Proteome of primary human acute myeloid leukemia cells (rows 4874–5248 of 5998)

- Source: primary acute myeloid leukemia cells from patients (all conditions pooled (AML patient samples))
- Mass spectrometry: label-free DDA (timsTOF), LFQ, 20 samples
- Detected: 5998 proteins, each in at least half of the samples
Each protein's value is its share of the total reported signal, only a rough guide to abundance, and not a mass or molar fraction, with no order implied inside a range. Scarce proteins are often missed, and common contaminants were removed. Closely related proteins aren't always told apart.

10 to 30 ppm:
L-aminoadipate-semialdehyde dehydrogenase-phosphopantetheinyl transferase (AASDHPPT) [Q9NRN7]; Monoacylglycerol lipase ABHD6 (ABHD6) [Q9BV23]; BRCA1-A complex subunit Abraxas 1 (ABRAXAS1) [Q6UWZ7]; Aminoacylase-1 (ACY1) [Q03154]; Beta-adducin (ADD2) [P35612]; Adhesion G protein-coupled receptor E2 (ADGRE2) [Q9UHX3]; AF4/FMR2 family member 1 (AFF1) [P51825]; Adenylate kinase isoenzyme 6 (AK6) [Q9Y3D8]; A-kinase anchor protein 10, mitochondrial (AKAP10) [O43572]; Alpha-methylacyl-CoA racemase (AMACR) [Q9UHK6]; Protein AMBP (AMBP) [P02760]; Anaphase-promoting complex subunit 10 (ANAPC10) [Q9UM13]; Anaphase-promoting complex subunit 2 (ANAPC2) [Q9UJX6]; Ankyrin repeat domain-containing protein 17 (ANKRD17) [O75179]; ADP-ribosylation factor-like protein 3 (ARL3) [P36405]; Tether containing UBX domain for GLUT4 (ASPSCR1) [Q9BZE9]; Isoaspartyl peptidase/L-asparaginase (ASRGL1) [Q7L266]; Cyclic AMP-dependent transcription factor ATF-2 (ATF2) [P15336]; Probable phospholipid-transporting ATPase IM (ATP8B4) [Q8TF62]; Beta-1,3-galactosyltransferase 6 (B3GALT6) [Q96L58]; Transcription regulator protein BACH1 (BACH1) [O14867]; Bcl-2-like protein 1 (BCL2L1) [Q07817]; Biogenesis of lysosome-related organelles complex 1 subunit 6 (BLOC1S6) [Q9UL45]; Transmembrane protein C16orf54 (C16orf54) [Q6UWD8]; UPF0489 protein C5orf22 (C5orf22) [Q49AR2]; Splicing factor C9orf78 (C9orf78) [Q9NZ63]; Splicing factor Cactin (CACTIN) [Q8WUQ7]; Calcium/calmodulin-dependent protein kinase type 1 (CAMK1) [Q14012]; Calcium/calmodulin-dependent protein kinase kinase 2 (CAMKK2) [Q96RR4].
Capping protein, Arp2/3 and myosin-I linker protein 2 (CARMIL2) [Q6F5E8]; Caspase-10 (CASP10) [Q92851]; Caspase-4 (CASP4) [P49662]; Carbonyl reductase [NADPH] 3 (CBR3) [O75828]; Coiled-coil and C2 domain-containing protein 1B (CC2D1B) [Q5T0F9]; Cell cycle progression protein 1 (CCPG1) [Q9ULG6]; T-cell surface glycoprotein CD4 (CD4) [P01730]; CD5 antigen-like (CD5L) [O43866]; Complement component C1q receptor (CD93) [Q9NPY3]; CDKN2AIP N-terminal-like protein (CDKN2AIPNL) [Q96HQ2]; Testis-specific chromodomain protein Y 1 (CDY1/CDY2A) [Q9Y6F8]; Centromere protein L (CENPL) [Q8N0S6]; Centrosomal protein of 63 kDa (CEP63) [Q96MT8]; Complement factor H (CFH) [P08603]; Inhibitor of nuclear factor kappa-B kinase subunit alpha (CHUK) [O15111]; Protein Churchill (CHURC1) [Q8WUH1]; CDGSH iron-sulfur domain-containing protein 3, mitochondrial (CISD3) [P0C7P0]; Protein CLEC16A (CLEC16A) [Q2KHT3]; CAP-Gly domain-containing linker protein 2 (CLIP2) [Q9UDT6]; Bis(monoacylglycero)phosphate synthase CLN5 (CLN5) [O75503]; Clustered mitochondria protein homolog (CLUH) [O75153]; Consortin (CNST) [Q6PJW8]; Conserved oligomeric Golgi complex subunit 1 (COG1) [Q8WTW3]; Conserved oligomeric Golgi complex subunit 6 (COG6) [Q9Y2V7]; Collagen alpha-1(VI) chain (COL6A1) [P12109]; Cytochrome c oxidase assembly protein COX11, mitochondrial (COX11) [Q9Y6N1]; Complement receptor type 1 (CR1) [P17927]; Quinone oxidoreductase-like protein 1 (CRYZL1) [O95825]; D-aspartate oxidase (DDO) [Q99489].
Probable ATP-dependent RNA helicase DDX20 (DDX20) [Q9UHI6]; Probable ATP-dependent RNA helicase DDX28 (DDX28) [Q9NUL7]; DENN domain-containing protein 1C (DENND1C) [Q8IV53]; DNA fragmentation factor subunit beta (DFFB) [O76075]; Delta(24)-sterol reductase (DHCR24) [Q15392]; Endothelial differentiation-related factor 1 (EDF1) [O60869]; Egl nine homolog 1 (EGLN1) [Q9GZT9]; eIF-2-alpha kinase GCN2 (EIF2AK4) [Q9P2K8]; Eukaryotic translation initiation factor 4E-binding protein 1 (EIF4EBP1) [Q13541]; ETS-related transcription factor Elf-2 (ELF2) [Q15723]; Elongator complex protein 2 (ELP2) [Q6IA86]; Elongator complex protein 3 (ELP3) [Q9H9T3]; EPM2A-interacting protein 1 (EPM2AIP1) [Q7L775]; ELKS/Rab6-interacting/CAST family member 1 (ERC1) [Q8IUD2]; Exonuclease 3'-5' domain-containing protein 2 (EXD2) [Q9NVH0]; Protein FAM185A (FAM185A) [Q8N0U4]; Protein FAM98C (FAM98C) [Q17RN3]; Low affinity immunoglobulin gamma Fc region receptor III-A (FCGR3A) [P08637]; F-BAR domain only protein 2 (FCHO2) [Q0JRZ9]; Peptidyl-prolyl cis-trans isomerase FKBP7 (FKBP7) [Q9Y680]; UDP-glucose 4-epimerase (GALE) [Q14376]; Polypeptide N-acetylgalactosaminyltransferase 6 (GALNT6) [Q8NCL4]; Growth arrest-specific protein 7 (GAS7) [O60861]; Glycine amidinotransferase, mitochondrial (GATM) [P50440]; Guanylate-binding protein 4 (GBP4) [Q96PP9]; GTP cyclohydrolase 1 feedback regulatory protein (GCHFR) [P30047]; Zinc finger protein Gfi-1 (GFI1) [Q99684]; GTPase IMAP family member 7 (GIMAP7) [Q8NHV1]; Glia maturation factor beta (GMFB) [P60983].
GMP reductase 1 (GMPR) [P36959]; Guanine nucleotide-binding protein-like 1 (GNL1) [P36915]; G patch domain-containing protein 1 (GPATCH1) [Q9BRR8]; Transcription initiation factor IIE subunit beta (GTF2E2) [P29084]; GTP-binding protein 10 (GTPBP10) [A4D1E9]; Gametocyte-specific factor 1 (GTSF1) [Q8WW33]; Granzyme K (GZMK) [P49863]; Very-long-chain (3R)-3-hydroxyacyl-CoA dehydratase 2 (HACD2) [Q6Y1H2]; HAUS augmin-like complex subunit 5 (HAUS5) [O94927]; HAUS augmin-like complex subunit 6 (HAUS6) [Q7Z4H7]; HEAT repeat-containing protein 3 (HEATR3) [Q7Z4Q2]; Probable helicase with zinc finger domain (HELZ) [P42694]; HLA class II histocompatibility antigen, DQ beta 1 chain (HLA-DQB1) [P01920]; BLOC-2 complex member HPS3 (HPS3) [Q969F9]; BLOC-2 complex member HPS6 (HPS6) [Q86YV9]; Heat shock factor protein 1 (HSF1) [Q00613]; Interleukin-17 receptor A (IL17RA) [Q96F46]; Inhibitor of growth protein 1 (ING1) [Q9UK53]; Inhibitor of growth protein 3 (ING3) [Q9NXR8]; Inhibitor of growth protein 4 (ING4) [Q9UNL4]; Chromatin-remodeling ATPase INO80 (INO80) [Q9ULG1]; Interferon regulatory factor 3 (IRF3) [Q14653]; Iron-sulfur cluster assembly 1 homolog, mitochondrial (ISCA1) [Q9BUE6]; E3 ubiquitin-protein ligase Jade-2 (JADE2) [Q9NQC1]; Histone acetyltransferase KAT6A (KAT6A) [Q92794]; Lysine-specific demethylase 6B (KDM6B) [O15054]; Uncharacterized protein KIAA0930 (KIAA0930) [Q6ICG6]; Kininogen-1 (KNG1) [P01042]; Protein KTI12 homolog (KTI12) [Q96EK9].
LETM1 domain-containing protein 1 (LETMD1) [Q6P1Q0]; Rhombotin-2 (LMO2) [P25791]; Ligand-dependent nuclear receptor-interacting factor 1 (LRIF1) [Q5T3J3]; Volume-regulated anion channel subunit LRRC8A (LRRC8A) [Q8IWT6]; Large subunit GTPase 1 homolog (LSG1) [Q9H089]; E3 ubiquitin-protein ligase listerin (LTN1) [O94822]; MAP kinase-activating death domain protein (MADD) [Q8WXG6]; Alpha-mannosidase 2C1 (MAN2C1) [Q9NTJ4]; Mitogen-activated protein kinase kinase kinase 5 (MAP3K5) [Q99683]; Mitochondrial calcium uniporter regulator 1 (MCUR1) [Q96AQ8]; Mediator of RNA polymerase II transcription subunit 25 (MED25) [Q71SY5]; E3 ubiquitin-protein ligase makorin-2 (MKRN2) [Q9H000]; Myeloid leukemia factor 2 (MLF2) [Q15773]; ATPase MORC2 (MORC2) [Q9Y6X9]; C-type mannose receptor 2 (MRC2) [Q9UBG0]; Small ribosomal subunit protein uS12m (MRPS12) [O15235]; Membrane-spanning 4-domains subfamily A member 6A (MS4A6A) [Q9H2W1]; MSL complex subunit 3 (MSL3/MSL3B) [Q8N5Y2]; Myotubularin (MTM1) [Q13496]; Myotubularin-related protein 12 (MTMR12) [Q9C0I1]; Interferon-induced GTP-binding protein Mx1 (MX1) [P20591]; Unconventional myosin-Ic (MYO1C) [O00159]; Arylamine N-acetyltransferase 1 (NAT1) [P18440]; Next to BRCA1 gene 1 protein (NBR1) [Q14596]; Cytoplasmic protein NCK2 (NCK2) [O43639]; Ribosome quality control complex subunit NEMF (NEMF) [O60524]; Nuclear envelope integral membrane protein 1 (NEMP1) [O14524]; Nuclear factor NF-kappa-B p100 subunit (NFKB2) [Q00653]; NF-kappa-B inhibitor beta (NFKBIB) [Q15653].
NmrA-like family domain-containing protein 1 (NMRAL1) [Q9HBL8]; Non-structural maintenance of chromosomes element 1 homolog (NSMCE1) [Q8WV22]; 5'-nucleotidase domain-containing protein 2 (NT5DC2) [Q9H857]; Opioid growth factor receptor-like protein 1 (OGFRL1) [Q5TC84]; Oxysterol-binding protein-related protein 3 (OSBPL3) [Q9H4L5]; Oxysterol-binding protein-related protein 9 (OSBPL9) [Q96SU4]; Oxidoreductase NAD-binding domain-containing protein 1 (OXNAD1) [Q96HP4]; Protein mono-ADP-ribosyltransferase PARP16 (PARP16) [Q8N5Y8]; PAS domain-containing serine/threonine-protein kinase (PASK) [Q96RG2]; PAX-interacting protein 1 (PAXIP1) [Q6ZW49]; Polycomb group RING finger protein 1 (PCGF1) [Q9BSM1]; PDZ domain-containing protein 8 (PDZD8) [Q8NEN9]; Plasmanylethanolamine desaturase 1 (PEDS1) [A5PLL7]; GPI ethanolamine phosphate transferase 3, catalytic subunit (PIGO) [Q8TEQ8]; Phosphoinositide 3-kinase regulatory subunit 6 (PIK3R6) [Q5UE93]; Membrane-associated phosphatidylinositol transfer protein 1 (PITPNM1) [O00562]; Pleckstrin homology domain-containing family A member 2 (PLEKHA2) [Q9HB19]; Plexin-C1 (PLXNC1) [O60486]; Calcium-independent phospholipase A2-gamma (PNPLA8) [Q9NP80]; GDP-fucose protein O-fucosyltransferase 2 (POFUT2) [Q9Y2G5]; DNA-directed RNA polymerase III subunit RPC6 (POLR3F) [Q9H1D9]; Pancreatic progenitor cell differentiation and proliferation factor (PPDPF) [Q9H3Y8]; E3 ubiquitin-protein ligase PPP1R11 (PPP1R11) [O60927]; Protein phosphatase 1 regulatory subunit 3D (PPP1R3D) [O95685]; Serine/threonine-protein phosphatase 2A 56 kDa regulatory subunit gamma isoform (PPP2R5C) [Q13362]; Serine/threonine-protein phosphatase 2A 56 kDa regulatory subunit delta isoform (PPP2R5D) [Q14738]; DNA primase large subunit (PRIM2) [P49643]; Proteasome activator complex subunit 4 (PSME4) [Q14997]; Ras-related protein Rab-13 (RAB13) [P51153].
Ras-related protein Rab-7L1 (RAB29) [O14966]; Ras-related protein Rab-33A (RAB33A) [Q14088]; Ras-related protein Rab-43 (RAB43) [Q86YS6]; Ras-related protein Rab-7b (RAB7B) [Q96AH8]; Guanine nucleotide exchange factor MSS4 (RABIF) [P47224]; RalA-binding protein 1 (RALBP1) [Q15311]; Rap guanine nucleotide exchange factor 6 (RAPGEF6) [Q8TEU7]; Proto-oncogene c-Rel (REL) [Q04864]; E3 ubiquitin-protein ligase rififylin (RFFL) [Q8WZ73]; Rapamycin-insensitive companion of mTOR (RICTOR) [Q6R327]; RAB7A-interacting MON1-CCZ1 complex subunit 1 (RIMOC1) [A6NDU8]; Rho family-interacting cell polarization regulator 2 (RIPOR2) [Q9Y4F9]; E3 ubiquitin-protein ligase RNF123 (RNF123) [Q5XPI4]; Ribosomal protein S6 kinase alpha-5 (RPS6KA5) [O75582]; RRP15-like protein (RRP15) [Q9Y3B9]; Protein SAAL1 (SAAL1) [Q96ER3]; Sterile alpha motif domain-containing protein 9-like (SAMD9L) [Q8IVG5]; Protein strawberry notch homolog 1 (SBNO1) [A3KN83]; Protein SCAI (SCAI) [Q8N9R8]; Secernin-1 (SCRN1) [Q12765]; L-selectin (SELL) [P14151]; Semaphorin-4A (SEMA4A) [Q9H3S1]; O-phosphoseryl-tRNA(Sec) selenium transferase (SEPSECS) [Q9HD40]; SID1 transmembrane family member 2 (SIDT2) [Q8NBJ9]; Sialic acid-binding Ig-like lectin 10 (SIGLEC10) [Q96LC7]; NAD-dependent protein deacetylase sirtuin-1 (SIRT1) [Q96EB6]; Monocarboxylate transporter 1 (SLC16A1) [P53985]; Kidney mitochondrial carrier protein 1 (SLC25A30) [Q5SVS4]; SWI/SNF-related matrix-associated actin-dependent regulator of chromatin subfamily A containing DEAD/H box 1 (SMARCAD1) [Q9H4L7].
Essential MCU regulator, mitochondrial (SMDT1) [Q9H4I9]; Sphingomyelin phosphodiesterase 2 (SMPD2) [O60906]; Smad nuclear-interacting protein 1 (SNIP1) [Q8TAD8]; SNF-related serine/threonine-protein kinase (SNRK) [Q9NRH2]; Sorting nexin-20 (SNX20) [Q7Z614]; Sorting nexin-29 (SNX29) [Q8TEQ0]; Sorting nexin-4 (SNX4) [O95219]; Spindlin-1 (SPIN1) [Q9Y657]; Proto-oncogene tyrosine-protein kinase Src (SRC) [P12931]; CMP-N-acetylneuraminate-beta-galactosamide-alpha-2,3-sialyltransferase 1 (ST3GAL1) [Q11201]; Surfeit locus protein 6 (SURF6) [O75683]; Nesprin-2 (SYNE2) [Q8WXH0]; TGF-beta-activated kinase 1 and MAP3K7-binding protein 1 (TAB1) [Q15750]; Transcriptional adapter 2-beta (TADA2B) [Q86TJ2]; Transcription initiation factor TFIID subunit 12 (TAF12) [Q16514]; Transcription initiation factor TFIID subunit 8 (TAF8) [Q7Z7C8]; Tax1-binding protein 1 (TAX1BP1) [Q86VP1]; TBC1 domain family member 1 (TBC1D1) [Q86TI0]; Tubulin-specific chaperone E (TBCE) [Q15813]; Transcobalamin-1 (TCN1) [P20061]; Dimethyladenosine transferase 1, mitochondrial (TFB1M) [Q8WVM0]; THAP domain-containing protein 11 (THAP11) [Q96EK4]; tRNA (guanine(6)-N(2))-methyltransferase THUMP3 (THUMPD3) [Q9BV44]; Transmembrane and coiled-coil domain-containing protein 3 (TMCO3) [Q6UWJ1]; Tropomodulin-1 (TMOD1) [P28289]; Quinone oxidoreductase PIG3 (TP53I3) [Q53FA7]; Protein-tyrosine sulfotransferase 2 (TPST2) [O60704]; Targeting protein for Xklp2 (TPX2) [Q9ULW0]; TNF receptor-associated factor 6 (TRAF6) [Q9Y4K3].
Trafficking protein particle complex subunit 11 (TRAPPC11) [Q7Z392]; Transcriptional-regulating factor 1 (TRERF1) [Q96PN7]; Tripartite motif-containing protein 10 (TRIM10) [Q9UDY6]; Tripartite motif-containing protein 26 (TRIM26) [Q12899]; E3 ubiquitin-protein ligase TRIM38 (TRIM38) [O00635]; Pachytene checkpoint protein 2 homolog (TRIP13) [Q15645]; tRNA (adenine(58)-N(1))-methyltransferase, mitochondrial (TRMT61B) [Q9BVS5]; tRNA selenocysteine 1-associated protein 1 (TRNAU1AP) [Q9NX07]; Tetratricopeptide repeat protein 17 (TTC17) [Q96AE7]; Tetratricopeptide repeat protein 27 (TTC27) [Q6P3X3]; Tetratricopeptide repeat protein 7B (TTC7B) [Q86TV6]; Twisted gastrulation protein homolog 1 (TWSG1) [Q9GZX9]; Thioredoxin domain-containing protein 15 (TXNDC15) [Q96J42]; Thioredoxin domain-containing protein 9 (TXNDC9) [O14530]; Ubiquitin-associated domain-containing protein 1 (UBAC1) [Q9BSL1]; Ubiquitin/ISG15-conjugating enzyme E2 L6 (UBE2L6) [O14933]; Upstream-binding protein 1 (UBP1) [Q9NZI7]; UDP-glucose 6-dehydrogenase (UGDH) [O60701]; UBAP1-MVB12-associated (UMA)-domain containing protein 1 (UMAD1) [C9J7I0]; Ubiquitin carboxyl-terminal hydrolase 11 (USP11) [P51784]; rRNA-processing protein UTP23 homolog (UTP23) [Q9BRU9]; Guanine nucleotide exchange factor VAV3 (VAV3) [Q9UKW4]; Pantetheine hydrolase VNN2 (VNN2) [O95498]; von Willebrand factor A domain-containing protein 5A (VWA5A) [O00534]; WD repeat and FYVE domain-containing protein 2 (WDFY2) [Q96P53]; Tyrosine-protein kinase ZAP-70 (ZAP70) [P43403]; Zinc finger and BTB domain-containing protein 9 (ZBTB9) [Q96C00]; Zinc finger CCCH domain-containing protein 7A (ZC3H7A) [Q8IWR0]; Zinc finger CCCH-type antiviral protein 1-like (ZC3HAV1L) [Q96H79].
AN1-type zinc finger protein 1 (ZFAND1) [Q8TCF1]; E3 ubiquitin-protein ligase ZFP91 (ZFP91) [Q96JP5]; Zinc finger MIZ domain-containing protein 1 (ZMIZ1) [Q9ULJ6]; Zinc finger protein 24 (ZNF24) [P17028]; Zinc finger protein 281 (ZNF281) [Q9Y2X9]; Zinc finger protein 407 (ZNF407) [Q9C0G0]; E3 ubiquitin-protein ligase ZNF598 (ZNF598) [Q86UK7]; Zinc finger protein 609 (ZNF609) [O15014]; Cytoplasmic 60S subunit biogenesis factor ZNF622 (ZNF622) [Q969S3]; Zinc finger protein 740 (ZNF740) [Q8NDX6].

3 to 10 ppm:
Alanyl-tRNA editing protein Aarsd1 (AARSD1) [Q9BTE6]; Disintegrin and metalloproteinase domain-containing protein 8 (ADAM8) [P78325]; ADP-ribosylhydrolase ARH1 (ADPRH) [P54922]; E3 ubiquitin-protein ligase AMFR (AMFR) [Q9UKV5]; Ankyrin repeat and SAM domain-containing protein 1A (ANKS1A) [Q92625]; AP-5 complex subunit zeta-1 (AP5Z1) [O43299]; Rho GTPase-activating protein 26 (ARHGAP26) [Q9UNA1]; Armadillo-like helical domain-containing protein 3 (ARMH3) [Q5T2E6]; Autophagy protein 5 (ATG5) [Q9H1Y0]; Late secretory pathway protein AVL9 homolog (AVL9) [Q8NBF6]; BRCA1-associated protein (BRAP) [Q7Z569]; Calcium-binding and coiled-coil domain-containing protein 1 (CALCOCO1) [Q9P1Z2].
Calpain-7 (CAPN7) [Q9Y6W3]; Centrosomal protein CCDC61 (CCDC61) [Q9Y6R9]; Cyclin-Y (CCNY) [Q8ND76]; Mitochondrial tRNA methylthiotransferase CDK5RAP1 (CDK5RAP1) [Q96SZ6]; Centrosomal protein of 97 kDa (CEP97) [Q8IW35]; Chromatin assembly factor 1 subunit A (CHAF1A) [Q13111]; Cytosolic iron-sulfur assembly component 3 (CIAO3) [Q9H6Q4]; Centrobin (CNTROB) [Q8N137]; Casein kinase I isoform delta (CSNK1D) [P48730]; Ubiquitin carboxyl-terminal hydrolase CYLD (CYLD) [Q9NQC7]; Dachshund homolog 1 (DACH1) [Q9UI36]; Dehydrogenase/reductase SDR family member 9 (DHRS9) [Q9BPW9].
ATP-dependent RNA helicase DHX33 (DHX33) [Q9H6R0]; Divergent protein kinase domain 2A (DIPK2A) [Q8NDZ4]; Disks large homolog 1 (DLG1) [Q12959]; Dihydropyrimidinase-related protein 3 (DPYSL3) [Q14195]; Endothelin-converting enzyme 1 (ECE1) [P42892]; Eukaryotic translation initiation factor 2D (EIF2D) [P41214]; Eukaryotic translation initiation factor 4E type 3 (EIF4E3) [Q8N5X7]; FAST kinase domain-containing protein 1, mitochondrial (FASTKD1) [Q53R41]; FYVE, RhoGEF and PH domain-containing protein 2 (FGD2) [Q7Z6J4]; Fos-related antigen 2 (FOSL2) [P15408]; Endothelial transcription factor GATA-2 (GATA2/GATA3) [P23769]; GATA zinc finger domain-containing protein 1 (GATAD1) [Q8WUU5].
DNA replication complex GINS protein PSF3 (GINS3) [Q9BRX5]; GPN-loop GTPase 1 (GPN1) [Q9HCN4]; Guanylate cyclase soluble subunit alpha-1 (GUCY1A1) [Q02108]; Helicase-like transcription factor (HLTF) [Q14527]; Insulin-like growth factor-binding protein 7 (IGFBP7) [Q16270]; Interferon regulatory factor 9 (IRF9) [Q00978]; Integrin beta-7 (ITGB7) [P26010]; ER lumen protein-retaining receptor 1 (KDELR1) [P24390]; Lysine-specific demethylase 3A (KDM3A) [Q9Y4C1]; Kinesin-like protein KIF23 (KIF23) [Q02241]; Mitogen-activated protein kinase 9 (MAPK9) [P45984]; Mediator of RNA polymerase II transcription subunit 13-like (MED13L) [Q71F56].
Mediator of RNA polymerase II transcription subunit 27 (MED27) [Q6P2C8]; E3 ubiquitin-protein ligase MIB1 (MIB1) [Q86YT6]; Mis18-binding protein 1 (MIS18BP1) [Q6P0N0]; Vacuolar fusion protein MON1 homolog B (MON1B) [Q7L1V2]; Macrophage mannose receptor 1 (MRC1) [P22897]; Mitochondrial ribosome-associated GTPase 1 (MTG1) [Q9BT17]; Phosphatidylinositol-3-phosphate phosphatase MTMR1 (MTMR1) [Q13613]; Mitochondrial nucleoid-associated protein 1 (MTNAP1) [Q9BSJ5]; Peptide chain release factor 1-like, mitochondrial (MTRF1L) [Q9UGC7]; Myosin light chain kinase, smooth muscle (MYLK) [Q15746]; NEDD4-binding protein 2-like 2 (N4BP2L2) [Q92802]; N-alpha-acetyltransferase 25, NatB auxiliary subunit (NAA25) [Q14CX7].
Nuclear factor related to kappa-B-binding protein (NFRKB) [Q6P4R8]; NLR family CARD domain-containing protein 4 (NLRC4) [Q9NPP4]; Protein FAN (NSMAF) [Q92636]; N-terminal Xaa-Pro-Lys N-methyltransferase 1 (NTMT1) [Q9BV86]; Chronophin (PDXP) [Q96GD0]; CDP-diacylglycerol--glycerol-3-phosphate 3-phosphatidyltransferase, mitochondrial (PGS1) [Q32NB8]; 5-phosphohydroxy-L-lysine phospho-lyase (PHYKPL) [Q8IUZ5]; Phosphatidylinositol 4-kinase beta (PI4KB) [Q9UBF8]; GPI ethanolamine phosphate transferase 2, catalytic subunit (PIGG) [Q5H8A4]; Pogo transposable element with KRAB domain (POGK) [Q9P215]; DNA-directed RNA polymerase, mitochondrial (POLRMT) [O00411]; Ribonuclease P protein subunit p29 (POP4) [O95707].
Proteasome assembly chaperone 3 (PSMG3) [Q9BT73]; Prostaglandin reductase 2 (PTGR2) [Q8N8N7]; Pseudouridine-5'-phosphatase (PUDP) [Q08623]; Sulfhydryl oxidase 2 (QSOX2) [Q6ZRP7]; Receptor expression-enhancing protein 4 (REEP4) [Q9H6H4]; N-acylglucosamine 2-epimerase (RENBP) [P51606]; DNA-binding protein REPIN1 (REPIN1) [Q9BWE0]; Ribosomal RNA processing protein 36 homolog (RRP36) [Q96EU6]; Reticulon-2 (RTN2) [O75298]; Vesicle-trafficking protein SEC22a (SEC22A) [Q96IW7]; Selenoprotein K (SELENOK) [Q9Y6D0]; Signal-regulatory protein beta-1 (SIRPB1) [O00241].
SLAIN motif-containing protein 2 (SLAIN2) [Q9P270]; Sialin (SLC17A5) [Q9NRA2]; Sodium/hydrogen exchanger 9 (SLC9A9) [Q8IVB4]; Beta-galactoside alpha-2,6-sialyltransferase 1 (ST6GAL1) [P15907]; Serine/threonine-protein kinase 38-like (STK38L) [Q9Y2H1]; DGAT1/2-independent enzyme synthesizing storage lipids (TMEM68) [Q96MH6]; Tensin-1 (TNS1) [Q9HBL0]; Tripartite motif-containing protein 14 (TRIM14) [Q14142]; Tripartite motif-containing protein 5 (TRIM5) [Q9C035]; Terminal uridylyltransferase 7 (TUT7) [Q5VYS8]; Thioredoxin-interacting protein (TXNIP) [Q9H3M7]; E3 ubiquitin-protein ligase UBR2 (UBR2) [Q8IWV8].
Unconventional prefoldin RPB5 interactor 1 (URI1) [O94763]; Ubiquitin carboxyl-terminal hydrolase 20 (USP20) [Q9Y2K6]; Versican core protein (VCAN) [P13611]; WASH complex subunit 2C (WASHC2C) [Q9Y4E1]; tRNA (guanine-N(7)-)-methyltransferase non-catalytic subunit WDR4 (WDR4) [P57081]; Zinc finger and BTB domain-containing protein 7B (ZBTB7B) [O15156]; Palmitoyltransferase ZDHHC13 (ZDHHC13) [Q8IUH4]; Zinc finger protein OZF (ZNF146) [Q15072].